# ULP1 – Ubiquitin-like-specific protease 1 in Saccharomyces cerevisiae [Q02724]

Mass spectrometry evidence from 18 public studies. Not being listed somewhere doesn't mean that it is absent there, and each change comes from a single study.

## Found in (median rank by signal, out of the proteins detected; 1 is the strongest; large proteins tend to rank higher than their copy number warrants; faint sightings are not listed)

cultured cells [#2000 of 3800 (13 studies, middle half 1800 to 2400)]

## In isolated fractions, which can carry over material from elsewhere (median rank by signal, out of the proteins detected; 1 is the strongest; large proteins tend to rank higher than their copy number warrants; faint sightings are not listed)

cultured cells, carbonate-washed membranes [#860 of 2900 (1 study)]
cultured cells, chromatin [#1200 of 4600 (1 study)]

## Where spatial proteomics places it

nuclear envelope [yeast cells]

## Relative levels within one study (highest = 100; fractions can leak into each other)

fractions of cultured cells: ER membranes, Rtn1 immunoisolation 100, carbonate-washed membranes 68, crude membranes 36, whole 27

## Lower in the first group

whole-cell extract of alpha-factor G1-arrested Saccharomyces cerevisiae cells; Zeocin vs untreated, in arp8 deletion cells: 1.3x (n=3)

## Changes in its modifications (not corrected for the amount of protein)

S127 phosphorylation (Q02724): Saccharomyces cerevisiae cells grown in SD medium; 8 days of starvation vs exponential growth, both untreated: 2.4x lower (n=3)
S127 phosphorylation (Q02724): Saccharomyces cerevisiae BY4741 cells; starvation vs exponential growth: 2.2x lower (n=2)
S174 phosphorylation (Q02724): Saccharomyces cerevisiae cells grown in synthetic dextrose complete medium; rim15 deletion vs wild type, both treated with rapamycin for 1 h: 2.8x lower (n=3)
S193 phosphorylation (Q02724): Saccharomyces cerevisiae wild-type cells grown in synthetic dextrose complete medium; nitrogen starvation vs exponential growth, wild type: 1.7x higher (n=6)
S197 phosphorylation (Q02724): Saccharomyces cerevisiae BY4741 cells; starvation vs exponential growth: 2.9x higher (n=2)